**Leishmania donovani Uncharacterized protein (LDBPK_364900) [E9BUJ8]**

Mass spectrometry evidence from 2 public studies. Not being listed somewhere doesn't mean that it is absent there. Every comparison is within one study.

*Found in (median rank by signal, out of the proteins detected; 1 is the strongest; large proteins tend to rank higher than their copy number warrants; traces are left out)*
axenic amastigotes [rank 1200 of 2500 (1 study)]
cultured cells [rank 3400 of 5800 (2 studies)]

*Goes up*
48 h spermidine starvation vs spermidine-supplemented 0 h, in Leishmania donovani spermidine synthase deletion (del-spdsyn) promastigotes: 1.6x (n=3)